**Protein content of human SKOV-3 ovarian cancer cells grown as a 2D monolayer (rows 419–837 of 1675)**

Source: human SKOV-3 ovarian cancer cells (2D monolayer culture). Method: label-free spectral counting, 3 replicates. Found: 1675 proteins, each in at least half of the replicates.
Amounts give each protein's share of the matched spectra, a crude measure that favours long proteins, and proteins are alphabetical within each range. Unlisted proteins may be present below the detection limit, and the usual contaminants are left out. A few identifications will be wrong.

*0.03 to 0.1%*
AARSD1 [Q9BTE6]; ACP1 [P24666]; ACTR3 [P61158]; ADAM10 [O14672]; ADRM1 [Q16186]; AGFG1 [P52594]; AK1 [P00568]; AKR1C2 [P52895]; ANP32B [Q92688]; ANP32E [Q9BTT0]; ANXA13/ANXA11 [P27216]; APOL2 [Q9BQE5]; APP [P05067]; APRT [P07741]; ARPC3 [O15145]; ARPC5 [O15511]; ATIC [P31939]; ATOX1 [O00244]; ATP6V1G1/ATP6V1G2 [O75348]; BACC1 [Q8IXM2]; BAG2 [O95816]; BAG3 [O95817]; BANF1 [O75531]; BCAS2 [O75934]; BCLAF1 [A0A1W2PQ43]; BID [P55957]; BLVRB [P30043]; BSG [P35613]; BTF3L4 [Q96K17]; BUB3 [O43684].
C11orf54 [A0A087WT99]; C12orf57 [Q99622]; CA2 [P00918]; CALU [O43852]; CAPZB [P47756]; CARHSP1 [Q9Y2V2]; CAT [P04040]; CBX5 [P45973]; CCDC50 [Q8IVM0]; CCDC6 [Q16204]; CCT3 [P49368]; CCT4 [P50991]; CCT7 [Q99832]; CCT8 [P50990]; CD2AP [Q9Y5K6]; CD44 [E9PKC6]; CDC42EP4 [Q9H3Q1]; CETN2 [P41208]; CFI [P05156]; CFL2 [Q9Y281]; CHCHD3 [Q9NX63]; CHMP4A [Q9BY43]; CHMP4B [Q9H444]; CHORDC1 [Q9UHD1]; CIAPIN1 [Q6FI81]; CIRBP [D6W5Y5]; CLEC3B [P05452]; CLINT1 [Q14677]; CLNS1A [P54105]; CLTA [P09496].
CNDP2 [A0A087WYZ1]; CNPY3 [Q9BT09]; COPE [O14579]; CORO1C [B4E3S0]; COX6B1 [P14854]; CPSF6 [Q16630]; CRK [P46108]; CSRP1 [P21291]; CTNNA2 [A0A0A0MRI5]; CTSC [P53634]; CYCS [P99999]; DAZAP1 [Q96EP5]; DBNL [B4DDD6]; DCTPP1 [Q9H773]; DDTL/DDT [A6NHG4]; DDX5 [J3KTA4]; DEK [P35659]; DLD [P09622]; DNAJA2 [O60884]; DNAJB11 [Q9UBS4]; DNAJC7 [K7EJV7]; DNAJC8 [O75937]; DSTN [P60981]; DYNC1I2 [E7EMU4]; DYNC1LI2 [O43237]; DYNLRB2/DYNLRB1 [Q8TF09]; EBNA1BP2 [Q99848]; EDF1 [O60869]; EEF2/EFTUD2 [P13639]; EIF1AY/EIF1AX [O14602].
EIF2S2 [P20042]; EIF3I [Q13347]; EIF5 [P55010]; EIF6 [P56537]; ELOC [Q15369]; ENSA [O43768]; EPN3/EPN1 [Q9H201]; EPS15 [P42566]; EPS15L1 [Q9UBC2]; ERBB2 [B4DTR1]; ERP44 [Q9BS26]; ETFB [P38117]; ETHE1 [O95571]; FAM114A1 [Q8IWE2]; FHL1 [A0A494C0D6]; FHL2 [Q14192]; FKBP4 [Q02790]; FLYWCH1/FLYWCH2 [Q4VC44]; FN1 [P02751]; FSCN1 [Q16658]; FSTL1 [Q12841]; G6PD [P11413]; GADD45GIP1 [Q8TAE8]; GATAD2B [Q8WXI9]; GCSH [P23434]; GIGYF2 [C9J0V6]; GLS [O94925]; GLUD1/GLUD2 [P00367]; GMFG/GMFB [O60234]; GMPS [P49915].
GNS [P15586]; GON7 [Q9BXV9]; GPKOW [Q92917]; GPX1 [P07203]; GRB2 [P62993]; GRIPAP1 [Q4V328]; GSR [P00390]; H1-5 [P16401]; HDGFL2 [Q7Z4V5]; HEBP1 [Q9NRV9]; HEBP2 [Q9Y5Z4]; HGS [O14964]; HIBADH [P31937]; HNRNPH2 [P55795]; HNRNPU [A0A1W2PP34]; HOMER3 [Q9NSC5]; HOOK3 [Q86VS8]; HSBP1 [O75506]; HSD17B4 [A0A2R8Y7L2]; HSPA2 [P54652]; IFI35 [P80217]; IGF2R [P11717]; IGFBP7 [Q16270]; ILF3 [Q12906]; IQGAP1 [P46940]; IRF2BP2 [Q7Z5L9]; IRF2BPL [Q9H1B7]; ITGA3 [P26006]; JUNB [P17275]; KHDRBS1 [Q07666].
KIF5C/KIF5B/KIF5A [O60282]; LAMB3 [Q13751]; LAMC2 [Q13753]; LAMP1 [P11279]; LAMTOR5 [O43504]; LAP3 [P28838]; LRPAP1 [P30533]; LSM5 [Q9Y4Y9]; LUM [P51884]; LUZP1 [Q86V48]; LYPLA1 [O75608]; LZIC [Q8WZA0]; MAP7D1 [Q3KQU3]; MBNL1 [Q9NR56]; MDH1 [P40925]; MED15 [Q96RN5]; METAP2 [P50579]; MIEN1 [Q9BRT3]; MISP [Q8IVT2]; MRPL41 [Q8IXM3]; MRRF [Q96E11]; MTHFD2 [P13995]; MTPN [P58546]; NAA10/NAA11 [P41227]; NANS [Q9NR45]; NCK1 [P16333]; NDRG1 [E5RIM2]; NDUFA2 [O43678]; NDUFV2 [P19404]; NENF [Q9UMX5].
NES [P48681]; NHERF1 [O14745]; NHERF2 [Q15599]; NOSIP [Q9Y314]; NPC2 [P61916]; NUCB2 [P80303]; NUDCD2 [Q8WVJ2]; NUDT5 [Q9UKK9]; NUP62 [M0QXN5]; OLA1 [Q9NTK5]; PACSIN2 [Q9UNF0]; PAFAH1B2 [P68402]; PAFAH1B3 [Q15102]; PAICS [P22234]; PAWR [Q96IZ0]; PAX5/PAX2/PAX8 [Q02548]; PAXX [Q9BUH6]; PBDC1 [Q9BVG4]; PDAP1 [Q13442]; PDCD5 [O14737]; PDLIM5 [A0A0A0MSP3]; PEX19 [P40855]; PFDN1 [O60925]; PFDN2 [Q9UHV9]; PFDN6 [O15212]; PGRMC1 [O00264]; PHB1 [P35232]; PHGDH [A0A286YER3]; PLPBP [O94903]; PNN [Q9H307].
POLDIP3 [Q9BY77]; POLR1G [O15446]; PPIF [P30405]; PPM1G [O15355]; PPP1R14B [Q96C90]; PPP1R18 [Q6NYC8]; PPP1R7 [Q15435]; PQBP1 [O60828]; PRCC [Q92733]; PRRC2A [P48634]; PSAT1 [Q9Y617]; PSMA1 [P25786]; PSMA2 [P25787]; PSMA4 [H0YLC2]; PSMA6 [P60900]; PSMA7/PSMA8 [O14818]; PSPC1 [Q8WXF1]; PTMA [P06454]; PTRHD1 [Q6GMV3]; PUF60 [E9PL19]; PURA [Q00577]; PXN [P49023]; PYM1 [Q9BRP8]; QKI [Q96PU8]; RACK1 [D6R909]; RALY [Q9UKM9]; RAN [P62826]; RANBP3 [B7Z7F3]; RANGAP1 [P46060]; RBBP4 [E9PIC4].
RBM4 [Q9BWF3]; RBMS2 [Q15434]; RBMXL2/RBMX [O75526]; RCC1 [P18754]; RCN2 [Q14257]; RDX [P35241]; RNASET2 [O00584]; RNF114 [Q9Y508]; RNH1 [E9PMA9]; RPL13 [P26373]; RPL17-C18orf32 [A0A0A0MRF8]; RPL21 [P46778]; RPL23 [P62829]; RPL24 [P83731]; RPL26 [J3KSS0]; RPL30 [P62888]; RPL31 [P62899]; RPL5 [P46777]; RPL6 [Q02878]; RPLP0 [F8VQY6]; RPRD1B [Q9NQG5]; RPS10/RPS10P5 [P46783]; RPS14 [P62263]; RPS19 [P39019]; RPS20 [P60866]; RPS24 [P62847]; RPS5 [P46782]; RPS6 [P62753]; RRS1 [Q15050]; RTN4 [Q9NQC3].
RUVBL2 [Q9Y230]; S100A13 [Q99584]; S100A16 [Q96FQ6]; SART1 [O43290]; SCRN1 [Q12765]; SDCBP [O00560]; SEPTIN2 [B5MCX3]; SEPTIN6 [B1AMS2]; SEPTIN7/SEPTIN14 [Q16181]; SF3B5 [Q9BWJ5]; SH3BGRL3 [Q9H299]; SH3GLB2 [Q9NR46]; SH3KBP1 [Q96B97]; SKIC8 [Q9GZS3]; SLC25A5/SLC25A31 [P05141]; SLC4A1AP [Q9BWU0]; SLIRP [A0A087WUN7]; SMARCE1 [A0A2R8Y4T4]; SMNDC1 [O75940]; SMS [P52788]; SNAP29 [O95721]; SNRNP70 [P08621]; SNRPB/SNRPN [P14678]; SNRPC [P09234]; SNRPD3 [P62318]; SNRPF [P62306]; SNX3 [O60493]; SRP9 [P49458]; SRRM1 [Q8IYB3]; SRRT [Q9BXP5].
SRSF6 [Q13247]; SRSF7 [Q16629]; SRSF9 [Q13242]; SSBP1 [Q04837]; SSR1 [P43307]; STAM [Q92783]; STAM2 [O75886]; STK24 [Q9Y6E0]; SUB1 [P53999]; SUCLG1 [P53597]; SUCLG2 [Q96I99]; SULT1A3 [P0DMM9]; SYAP1 [Q96A49]; TACC1 [B4E3H6]; TACC3 [A0A494BZT8]; TALDO1 [P37837]; TBCB [Q99426]; TBL1XR1 [A0A0D9SF63]; TCP1 [E7EQR6]; TFG [Q92734]; TFPI2 [P48307]; TGFB1I1 [O43294]; TIMM8A [O60220]; TMF1 [P82094]; TMOD1 [P28289]; TOMM22 [Q9NS69]; TOMM34 [Q15785]; TOMM70 [O94826]; TP53BP1 [Q12888]; TPD52L1 [Q16890].
TUBAL3 [A6NHL2]; TUBB2A/TUBB2B [Q13885]; TUBB6 [K7EJ64]; TXLNGY/TXLNG [Q9BZA5]; TXNDC17 [Q9BRA2]; TXNL1 [O43396]; U2AF1/U2AF1L4 [Q01081]; UBAP1 [Q9NZ09]; UBB [B4DV12]; UBE2N/UBE2NL [P61088]; UBFD1 [O14562]; UBQLN2 [Q9UHD9]; UBXN1 [Q04323]; UQCRC1 [P31930]; VASP [P50552]; VAT1 [Q99536]; VBP1 [P61758]; VCAN [P13611]; WASF3/WASF2 [Q9UPY6]; XRCC6 [P12956]; YTHDF3/YTHDF1 [Q7Z739]; YWHAG [P61981]; YWHAH [Q04917]; ZC3H14 [A0A3B3IT62]; ZC3H4 [Q9UPT8]; ZFAND6 [H0YK54]; ZNF148 [Q9UQR1]; ZNF326 [Q5BKZ1]; ZNRD2 [O60232].

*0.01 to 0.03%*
AKR1B15/AKR1B1 [C9JRZ8]; ARL3 [P36405]; ASPSCR1 [C9JAL9]; CAVIN3 [Q969G5]; CBX1 [P83916]; COMMD9 [Q9P000]; COPS8 [Q99627]; CRABP1 [P29762]; CTSL [P07711]; CUTA [O60888]; DTYMK [P23919]; DUSP3 [P51452]; ECI1 [P42126]; EHD4 [Q9H223]; EIF4G1 [C9J2Z7]; ERVK3-1 [B3KNS4]; FAU [P62861]; FEN1 [P39748]; FKBP2 [P26885]; GLRX [P35754]; HNRNPA0 [Q13151]; IMPDH2 [P12268]; KLC2 [Q9H0B6]; LTA4H [P09960]; LUC7L [Q9NQ29]; MCRIP1 [C9JLW8]; METAP1 [P53582]; MFAP1 [P55081]; MIX23 [Q4VC31]; NHP2 [Q9NX24].
NPLOC4 [Q8TAT6]; OCC1 [Q8TAD7]; PABPN1L/PABPN1 [A6NDY0]; PGRMC2 [O15173]; POMP [Q9Y244]; PRKRA [O75569]; PSIP1 [O75475]; PSMD10 [O75832]; PSMD9 [O00233]; PSME3IP1 [H3BMX9]; QPRT [Q15274]; RAB25/RAB11A/RAB11B [P57735]; RBM14 [Q96PK6]; RBM42 [Q9BTD8]; RBPMS [Q93062]; RPL32 [P62910]; RPN1 [P04843]; SARS1 [P49591]; SERPINB6 [A0A024QZX5]; SERPINF1 [P36955]; SLAIN2 [Q9P270]; SNX2/SNX1 [O60749]; SON [P18583]; SUGT1 [Q9Y2Z0]; TAF15 [Q92804]; TCEAL5/TCEAL6/TCEAL3 [Q5H9L2]; TOR1AIP1 [Q5JTV8]; TRIP10 [Q15642]; ZNF207 [O43670]; ZPR1 [O75312].